**Caenorhabditis elegans puf-8 (PUM-HD domain-containing protein)**

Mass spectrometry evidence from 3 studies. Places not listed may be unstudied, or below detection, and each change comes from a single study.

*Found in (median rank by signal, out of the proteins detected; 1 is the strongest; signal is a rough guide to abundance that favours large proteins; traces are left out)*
* young adult | no. 3600 of 5400 (1 study)

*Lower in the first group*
* day 6 vs day 0, wild type — insoluble protein aggregates from Caenorhabditis elegans — quantified only in wt D0 (n=3)

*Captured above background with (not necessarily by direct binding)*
* UV-crosslinked vs non-crosslinked oligo(dT) capture, wild type — oligo(dT) pull-downs from young adult wild-type Caenorhabditis elegans worms — quantified only in WT crosslinked (n=2)
* UV-crosslinked vs non-crosslinked oligo(dT) capture, vhl-1(ok161) mutant — oligo(dT) pull-downs from young adult vhl-1(ok161) mutant Caenorhabditis elegans worms — 92x (n=2)